**LOC100816354 – AAA domain-containing protein in Glycine max [I1KRI0]**

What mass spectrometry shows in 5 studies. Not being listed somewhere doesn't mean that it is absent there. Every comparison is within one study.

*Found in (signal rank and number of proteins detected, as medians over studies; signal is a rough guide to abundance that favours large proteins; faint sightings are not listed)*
  leaf (Glycine max with Tetranychus urticae): #180 of 840 (1 study)
  leaf: #410 of 1800 (4 studies, 89 to 710)
  root: #2400 of 5500 (1 study)

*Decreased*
  low phosphate vs high phosphate, in first trifoliate leaves of soybean (Williams 82) seedlings grown hydroponically: 1.7-fold (n=3)